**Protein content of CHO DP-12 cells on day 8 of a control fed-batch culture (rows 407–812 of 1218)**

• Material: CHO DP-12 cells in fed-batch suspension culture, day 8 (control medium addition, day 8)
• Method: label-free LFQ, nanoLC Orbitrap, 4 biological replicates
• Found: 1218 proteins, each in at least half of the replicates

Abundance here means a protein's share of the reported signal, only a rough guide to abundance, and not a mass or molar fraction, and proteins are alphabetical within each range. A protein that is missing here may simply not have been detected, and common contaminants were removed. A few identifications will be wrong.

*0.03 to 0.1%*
ADI1 (1,2-dihydroxy-3-keto-5-methylthiopentene dioxygenase); Aimp1 (Aminoacyl tRNA synthase complex-interacting multifunctional protein 1); Arhgap1 (Rho GTPase-activating protein 1); Atp6v1g1 (V-type proton ATPase subunit G); Caprin1 (Caprin-1); Cdc42 (Cell division control protein 42 homolog); CgPICR_003162; CgPICR_006396 (HADHB); CgPICR_013201; CgPICR_013567; CgPICR_015064; CgPICR_018473 (Peptidylprolyl isomerase); CgPICR_022998 (GFPT1); Cops4 (COP9 signalosome complex subunit 4).
Dazap1; Dnajc8 (DnaJ-like subfamily C member 8); Dpp7 (Dipeptidyl peptidase 2); Eif3f (Eukaryotic translation initiation factor 3 subunit F); Galk1 (Galactokinase); H671_1g2072 (Pyridoxal-dependent decarboxylase domain-containing protein 1); H671_3g9664 (Neuroblast differentiation-associated protein AHNAK-like protein); H671_4g11939 (procollagen-lysine 5-dioxygenase); H671_4g12986 (Putative ATP-dependent RNA helicase DDX6); H671_xg20760 (Rab GDP dissociation inhibitor); Hnrnph2 (Heterogeneous nuclear ribonucleoprotein H2); I79_000956 (Na(+)/H(+) exchange regulatory cofactor NHE-RF); I79_001159 (A-kinase anchor protein 12); I79_003195 (phosphoglucomutase (alpha-D-glucose-1,6-bisphosphate-dependent)).
I79_004104 (UDP-glucose:glycoprotein glucosyltransferase 1); I79_004826 (Aminopeptidase B); I79_011006 (Guanine nucleotide-binding protein subunit beta-2-like 1); I79_011714 (Polymerase I and transcript release factor); I79_012784 (Tubulin-folding cofactor B); I79_013696 (Coronin); I79_014194 (Glyoxalase domain-containing protein 4); I79_017574 (Caspase-1); I79_020446 (Large ribosomal subunit protein P1); I79_022891 (Transcription elongation factor spt6); I79_025566 (Microtubule-associated protein 6); Igf2bp2 (Insulin-like growth factor 2 mRNA-binding protein 2); LOC100752904 (H1.2 linker histone, cluster member); Psph (Phosphoserine phosphatase).
Sh3gl1 (Endophilin-A2-like protein); Snrpa (U1 small nuclear ribonucleoprotein A); SRI (Sorcin); Tomm34 (Mitochondrial import receptor subunit TOM34); Twf1 (Twinfilin-1); Vbp1 (Prefoldin subunit 3); Wars (Tryptophanyl-tRNA synthetase, cytoplasmic).

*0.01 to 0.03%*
2700060E02Rik (Putative UPF0568 protein); Abcf2; Acaa1a (3-ketoacyl-CoA thiolase B, peroxisomal); Acaca (Acetyl-CoA carboxylase 1); Adrm1 (Proteasomal ubiquitin receptor ADRM1); AIMP2 (Aminoacyl tRNA synthase complex-interacting multifunctional protein 2); Ak3 (GTP:AMP phosphotransferase AK3, mitochondrial); Ap1b1 (AP complex subunit beta); Ap1m1 (AP-1 complex subunit mu-1-like protein); Apex1 (DNA-(apurinic or apyrimidinic site) lyase); Api5; APIP (Methylthioribulose-1-phosphate dehydratase); Bag6; Bzw1 (Aldehyde oxidase); C3H11orf58 (Small acidic protein); Calu (Calumenin); Camk1 (calcium/calmodulin-dependent protein kinase); Carkd (ATP-dependent (S)-NAD(P)H-hydrate dehydratase); Casp8 (Caspase-8); Cdk1 (Cell division control protein 2-like); Cdk5 (Cell division protein kinase 5); Cdv3 (Uncharacterized protein).
Cfl2 (Bromodomain adjacent to zinc finger domain protein 1A); CgPICR_000028 (60S ribosomal protein L10); CgPICR_000543 (PSMD1); CgPICR_000585 (COP9 signalosome complex subunit 8); CgPICR_000621; CgPICR_000845 (DHX9); CgPICR_001046 (MKI67 FHA domain-interacting nucleolar phosphoprotein); CgPICR_001473 (Condensin complex subunit 2); CgPICR_001493 (Deoxyuridine 5-triphosphate nucleotidohydrolase); CgPICR_002020 (NAA50); CgPICR_002132; CgPICR_002731; CgPICR_003065; CgPICR_003082 (ERP44); CgPICR_003537 (Replication protein A subunit); CgPICR_003787 (Serine hydroxymethyltransferase); CgPICR_003791; CgPICR_003950; CgPICR_004404 (Cell growth-regulating nucleolar protein); CgPICR_004795; CgPICR_004820; CgPICR_005124 (Malic enzyme).
CgPICR_005199 (E3 ubiquitin-protein ligase); CgPICR_005637 (NTF2 domain-containing protein); CgPICR_005909; CgPICR_006087 (RPL7); CgPICR_006264; CgPICR_006768 (Ferritin); CgPICR_007140; CgPICR_007672 (Peroxiredoxin); CgPICR_007832 (Aspartate aminotransferase); CgPICR_008188 (Mitochondrial import inner membrane translocase subunit); CgPICR_009568 (AH receptor-interacting protein); CgPICR_009743 (BRCA2 and CDKN1A-interacting protein); CgPICR_009802 (GMDS); CgPICR_010057; CgPICR_010320; CgPICR_011333 (SEC13); CgPICR_011969 (EIF4A3); CgPICR_012017 (UBE2O); CgPICR_012074 (NADPH:adrenodoxin oxidoreductase, mitochondrial); CgPICR_012279 (Phospholipase B-like); CgPICR_012381 (14 kDa phosphohistidine phosphatase); CgPICR_012604.
CgPICR_012761; CgPICR_013036 (Mitochondrial import inner membrane translocase subunit); CgPICR_013282 (GMPPB); CgPICR_013308 (WD repeat-containing protein 6); CgPICR_013366 (EPM2A-interacting protein 1); CgPICR_014987 (Sulfurtransferase); CgPICR_015062 (ST13); CgPICR_015084 (Ribonucloprotein); CgPICR_015424; CgPICR_016198 (RPL18A); CgPICR_016667 (SETD7); CgPICR_016955 (Bifunctional coenzyme A synthase); CgPICR_018266; CgPICR_018652; CgPICR_018701 (PSMD3); CgPICR_019938; CgPICR_020454 (Coatomer subunit gamma); CgPICR_020542 (Nucleoside diphosphate kinase); CgPICR_020554 (ACSF2); CgPICR_021291 (T-complex protein 1 subunit eta); Chmp4b (Charged multivesicular body protein 4B); CIAPIN1 (Anamorsin).
Cnn2 (Calponin); Cnpy3 (Protein canopy homolog 3); Cops7a (COP9 signalosome complex subunit 7a); Coro1c (Coronin); Cpne3 (Copine-3); Cpt2 (Carnitine O-palmitoyltransferase 2, mitochondrial); Csnk2a2; Cstf2 (CSTF2); Ctnnd1 (Catenin delta-1); ctsz (Cathepsin Z); Dcps (m7GpppX diphosphatase); Ddx23 (Probable ATP-dependent RNA helicase DDX23); Dhps (Deoxyhypusine synthase); Dkc1 (H/ACA ribonucleoprotein complex subunit DKC1); Dnajc7 (DnaJ-like subfamily C member 7); Dnpep (Aspartyl aminopeptidase); DNPH1 (2-deoxynucleoside 5-phosphate N-hydrolase 1); Dpy30 (Protein dpy-30 homolog); Dynll1 (Dynein light chain); Dynlrb1 (Dynein light chain roadblock); Edf1 (Endothelial differentiation-related factor 1); Eef1g (EEF1G).
Eif2b3; Eif2b4 (Translation initiation factor eIF2B subunit delta); Eif3j (Eif3j protein); Eif5 (Eukaryotic translation initiation factor 5); Eif5b; Ezr (Ezrin); Farsa (Phenylalanyl-tRNA synthetase alpha chain); Farsb (Phenylalanyl-tRNA synthetase beta chain); Fubp1 (Far upstream element-binding protein 1); G3bp2 (Ras GTPase-activating protein-binding protein 2); Galm (Aldose 1-epimerase); Get3 (ATPase Asna1); Gnpda1 (Glucosamine-6-phosphate isomerase); Gsn (Gelsolin); Gtpbp4 (Nucleolar GTP-binding protein 1); Gyg (Glycogenin-1); H671_1g1054 (DNA-directed RNA polymerase subunit beta); H671_1g1443 (Protein prune-like); H671_1g1529 (DNA-directed RNA polymerases I and III subunit RPAC1-like protein); H671_1g1559 (Dynactin subunit 2-like isoform 1); H671_1g1685 (Ubiquitin-like modifier-activating enzyme 1-like protein); H671_1g1705 (Drebrin-like protein isoform 1).
H671_1g3232 (Ubiquitin carboxyl-terminal hydrolase 34-like protein); H671_20914 (Calpain small subunit 1-like protein); H671_21527 (Protein ETHE1); H671_2g5664 (LanC-like protein 1); H671_2g6218 (Phospholipase A-2-activating protein); H671_2g6267 (Exosome component 10 isoform 1); H671_2g6353 (Alpha-aminoadipic semialdehyde dehydrogenase-like protein); H671_2g6399 (Rho-associated protein kinase 1); H671_3g10055 (Alpha-centractin); H671_3g10210 (Nucleolar and coiled-body phosphoprotein 1-like isoform 1); H671_3g9259 (Presequence protease); H671_4g11508 (Anaphase-promoting complex subunit 7); H671_4g11616 (Huntingtin-interacting protein 1 isoform 1); H671_4g11755 (Catechol O-methyltransferase); H671_4g11990 (Squamous cell carcinoma antigen recognized by T-cell 3); H671_4g12038 (Short-chain specific acyl-CoA dehydrogenase); H671_4g12304 (KDEL motif-containing protein 2); H671_4g12565 (Mannose-6-phosphate isomerase); H671_4g12635 (Beta-glucuronidase); H671_4g13212 (Kinesin-like protein KIF15); H671_5g13632 (Laminin subunit beta-1); H671_5g14835 (Peroxiredoxin).
H671_5g15172 (Perilipin); H671_7g18832 (Hematological and neurological expressed 1 protein); H671_8g19415 (Putative deoxyribose-phosphate aldolase-like protein); H671_xg20250 (Putative HIV Tat-specific factor 1 like protein); H671_xg20290 (Ubiquilin-2-like protein); Hat1 (Histone acetyltransferase type B catalytic subunit); Hexim1 (Hexamethylene bis-acetamide inducible 1); Hmgcl; Hnrnpdl; Hnrnph3 (Heterogeneous nuclear ribonucleoprotein H3-like isoform 2); Hnrnpll (Uncharacterized protein); I79_000083 (Isoleucyl-tRNA synthetase, mitochondrial); I79_000735 (Coatomer subunit beta); I79_000908 (Phosphoacetylglucosamine mutase); I79_001216 (Heat shock protein beta-8); I79_001266 (Cytoplasmic dynein 1 intermediate chain 2); I79_001362 (Putative fructose-2,6-bisphosphatase TIGAR); I79_001389 (Condensin complex subunit 1); I79_001394 (Putative ribosomal RNA methyltransferase NOP2); I79_001712 (Developmentally-regulated GTP-binding protein 2); I79_001919 (Non-specific lipid-transfer protein); I79_002180 (Vinculin).
I79_002615 (Deoxynucleoside triphosphate triphosphohydrolase SAMHD1); I79_003155 (Coatomer subunit gamma); I79_003304 (Calcyclin-binding protein); I79_003599 (Chondroitin sulfate proteoglycan 4); I79_003606 (Alpha-mannosidase 2C1); I79_003758 (Huntingtin-interacting protein K); I79_004459 (NF-kappa-B inhibitor-like protein 2); I79_004645 (tRNA-nucleotidyltransferase 1, mitochondrial); I79_005085 (Coatomer subunit epsilon); I79_005333 (LanC-like protein 1); I79_006060 (Nucleolar RNA helicase 2); I79_006477 (Peroxisomal biogenesis factor 19); I79_006652 (Acylamino-acid-releasing enzyme); I79_006854 (Autoimmune regulator); I79_007438 (Follistatin-related protein 1); I79_007657 (Heme-binding protein 1); I79_007947 (Hydroxyacylglutathione hydrolase, mitochondrial); I79_008384 (cAMP-dependent protein kinase catalytic subunit alpha); I79_008461 (3-hydroxyisobutyrate dehydrogenase); I79_008539 (Magnesium-dependent phosphatase 1); I79_009418 (Dihydrolipoamide acetyltransferase component of pyruvate dehydrogenase complex); I79_009498 (Protein phosphatase 1F).
I79_009504 (Stromal cell-derived factor 2-like protein 1); I79_010006 (Annexin); I79_010217 (Protein FAM98B); I79_010471 (Metallothionein); I79_010783 (Transcription elongation factor SPT5); I79_010870 (Glycyl-tRNA synthetase); I79_011398 (60 kDa heat shock protein, mitochondrial); I79_011612 (Glycylpeptide N-tetradecanoyltransferase 1); I79_012325 (Lymphokine-activated killer T-cell-originated protein kinase); I79_013014 (Small nuclear ribonucleoprotein E); I79_013410 (Apoptotic chromatin condensation inducer in the nucleus); I79_013513 (Partner of Y14 and mago); I79_013731 (Myb-binding protein 1A); I79_013899 (mRNA cap guanine-N7 methyltransferase); I79_014638 (SUMO-activating enzyme subunit 2); I79_015303 (Ubiquitin carboxyl-terminal hydrolase 47); I79_015378 (Poly(U)-binding-splicing factor PUF60); I79_015854 (Tubulin--tyrosine ligase-like protein 12); I79_016100 (DnaJ-like subfamily B member 11); I79_016323 (Twisted gastrulation protein-like 1); I79_016730 (Proteasome assembly chaperone 1); I79_017193 (Propionyl-CoA carboxylase beta chain, mitochondrial).
I79_017309 (Nucleosome-binding protein 1); I79_017381 (Synapse-associated protein 1); I79_017600 (U4/U6.U5 tri-snRNP-associated protein 1); I79_017602 (UPF0696 protein C11orf68-like); I79_018184 (Agrin); I79_018339 (Xanthine dehydrogenase/oxidase); I79_018423 (Craniofacial development protein 1); I79_018582 (Hsc70-interacting protein); I79_018685 (Methylosome subunit pICln); I79_018864 (Mitotic checkpoint protein BUB3); I79_019291 (AP-2 complex subunit alpha); I79_019528 (PRUNE2); I79_019653 (Importin-7); I79_019852 (Cysteine and histidine-rich domain-containing protein 1); I79_019923 (N-acetylglucosamine-6-sulfatase); I79_020038 (E3 ubiquitin-protein ligase UBR4); I79_020092 (Protein DDI1-like 2); I79_020407 (Ribose-phosphate pyrophosphokinase 2); I79_020609 (Heme oxygenase); I79_021006 (40S ribosomal protein S29); I79_021290 (Septin-11); I79_022110 (Ribosyldihydronicotinamide dehydrogenase [quinone]).
I79_023004 (Serrate RNA effector molecule-like); I79_023269 (Isoamyl acetate-hydrolyzing esterase 1 homolog); I79_023615 (Procollagen-lysine,2-oxoglutarate 5-dioxygenase 1); I79_023761 (Nucleosome assembly protein 1-like 4); I79_023763 (Cysteinyl-tRNA synthetase, cytoplasmic); I79_023780 (ADP-ribosylation factor-binding protein GGA2); I79_024352 (Enoyl-CoA hydratase, mitochondrial); I79_024609 (Carnitine O-acetyltransferase); I79_024610 (Protein transport protein Sec31A); I79_024625 (Caspase-7); I79_024727 (THUMP domain-containing protein 1); I79_025393 (Swi5-dependent recombination DNA repair protein 1 homolog); I79_025440 (Cathepsin L1); Idh3b (Isocitrate dehydrogenase); Idh3g (Isocitrate dehydrogenase [NAD] subunit, mitochondrial); Iqgap2 (Ras GTPase-activating-like protein IQGAP2); Kpna2 (Importin subunit alpha); LOC113835578 (tRNA-splicing endonuclease subunit SEN15); LOC113837251 (Hsp70-binding protein 1); Lonp1 (Lon protease homolog, mitochondrial); Map1b (Microtubule-associated protein 1B); Mapk14 (Mitogen-activated protein kinase).
Marcks (Myristoylated alanine-rich C-kinase substrate); Mars1 (Methionine--tRNA ligase, cytoplasmic); Mbnl1 (Muscleblind-like protein 1); Mccc2 (Methylcrotonoyl-CoA carboxylase beta chain, mitochondrial); Mcm2 (DNA helicase); Mcm4 (DNA helicase); Mcm5 (DNA helicase); Mesdc2 (LDLR chaperone MESD); Metap2 (Methionine aminopeptidase 2); Mmut (Methylmalonyl-CoA mutase, mitochondrial); Mov10 (Putative helicase MOV-10); Myg1 (UPF0160 protein MYG1, mitochondrial); Myh10 (Myosin-10); Ncbp1 (Nuclear cap-binding protein subunit 1-like protein); Nek7 (Serine/threonine-protein kinase Nek7); Nop56 (Nucleolar protein 56); NUBP1 (Cytosolic Fe-S cluster assembly factor NUBP1); Nudcd2 (NudC domain-containing protein 2); Otub1 (Ubiquitin thioesterase); P3h1 (Prolyl 3-hydroxylase 1); Pabpc4 (Polyadenylate-binding protein); Pcca (Propionyl-CoA carboxylase alpha chain).
Pcmt1 (Protein-L-isoaspartate O-methyltransferase); Pcx (Pyruvate carboxylase); Pdap1 (28 kDa heat-and acid-stable phosphoprotein); Pdcd6 (Programmed cell death protein 6); Pfkm (6-phosphofructokinase); Pgp (Glycerol-3-phosphate phosphatase); Phf5a (PHD finger protein 5A); Plekho2 (Pleckstrin homology domain containing, family O member 2); Ppp1r14b (Protein phosphatase 1 regulatory subunit 14); Ppp2r1b (Serine/threonine-protein phosphatase 2A 65 kDa regulatory subunit A beta isoform); Ppp2r5d (Serine/threonine-protein phosphatase 2A 56 kDa regulatory subunit); Ppp5c (Serine/threonine-protein phosphatase); Prpf3 (U4/U6 small nuclear ribonucleoprotein Prp3); Prps1 (Ribose-phosphate pyrophosphokinase 1); Prrc2c; Psma3 (Proteasome subunit alpha type); Psmd4 (26S proteasome non-ATPase regulatory subunit 4); Psmd8 (26S proteasome non-ATPase regulatory subunit 8); Psme1 (Proteasome activator complex subunit 1); Ptbp3 (Regulator of differentiation 1); Ptpn23 (Tyrosine-protein phosphatase non-receptor type 23); Pycr3 (Pyrroline-5-carboxylate reductase 3).
QTRT1 (Queuine tRNA-ribosyltransferase catalytic subunit 1); Raly (RNA-binding protein Raly-like protein); Rangap1 (Ran GTPase-activating protein 1); Rela (Transcription factor p65); Rheb (GTP-binding protein Rheb); Rhoc (Ras homolog family member C); Rnps1 (RNA-binding protein with serine-rich domain 1); Rpa3 (Replication protein A 14 kDa subunit); Rpp40 (Ribonuclease P 40 subunit); Rps6ka3 (Non-specific serine/threonine protein kinase); S100a10 (Protein S100-A10); Sbds (Ribosome maturation protein SBDS); Sec23b (Protein transport protein SEC23); Sec23ip (SEC23-interacting protein); Sec24c (Protein transport protein Sec24C); Sgta (SGTA); SIRT5 (NAD-dependent protein deacylase sirtuin-5, mitochondrial); Skiv2l2 (Superkiller viralicidic activity 2-like 2); Slirp (SRA stem-loop-interacting RNA-binding protein, mitochondrial); Slk (SLK); Snrnp70 (U1 small nuclear ribonucleoprotein 70 kDa); Snrpa1 (Small nuclear ribonucleoprotein polypeptide A').
SNRPD1 (Small nuclear ribonucleoprotein Sm D1); Snrpn (SNRPN); Snx5 (Sorting nexin); Snx9 (Sorting nexin); Sptbn1 (Spectrin beta chain, brain 1 isoform 1); Srrm1 (Serine/arginine repetitive matrix protein 1); Srsf6 (Serine and arginine-rich splicing factor 6); Stat1 (Signal transducer and activator of transcription); Stub1 (STIP1-likey and U box-containing protein 1); SUCLA2 (Succinate--CoA ligase); Tnpo1 (Transportin-1-like protein); Trmt112 (TRM112-like protein); TSFM (Elongation factor Ts, mitochondrial); Tst (Sulfurtransferase); Txndc17 (Thioredoxin domain-containing protein 17); Uchl4 (Ubiquitin carboxyl-terminal hydrolase); Uchl5 (Ubiquitin carboxyl-terminal hydrolase); Uqcrc1 (Cytochrome b-c1 complex subunit 1, mitochondrial); Usp7; Vac14 (Protein VAC14-like); Vps26a (VPS26A); Vta1 (Vacuolar protein sorting-associated protein VTA1-like).
Wbp2 (WW domain-binding protein 2); WDR12 (Ribosome biogenesis protein WDR12); Wdr61 (WD repeat-containing protein 61); Xpo5 (Exportin-5); Znrd2 (Protein ZNRD2).